clpP ATP-dependent Clp protease proteolytic subunit in Listeria monocytogenes [Q8Y7Y1]

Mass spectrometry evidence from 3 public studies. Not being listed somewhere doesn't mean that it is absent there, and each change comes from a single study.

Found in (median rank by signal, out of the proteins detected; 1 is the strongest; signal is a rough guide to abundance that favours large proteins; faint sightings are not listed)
* cultured cells — no. 140 of 1300 (2 studies, 110 to 180)

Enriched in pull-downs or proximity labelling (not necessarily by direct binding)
* ClpP2-myc anti-c-Myc pull-down vs isotype control, at 20 °C, in anti-c-Myc co-IPs from DSSO cross-linked Listeria monocytogenes EGD-e expressing ClpP2-myc: 120-fold (n=4)
* ClpP2-myc anti-c-Myc pull-down vs isotype control, at 42 °C, in anti-c-Myc co-IPs from DSSO cross-linked Listeria monocytogenes EGD-e expressing ClpP2-myc: 53-fold (n=4)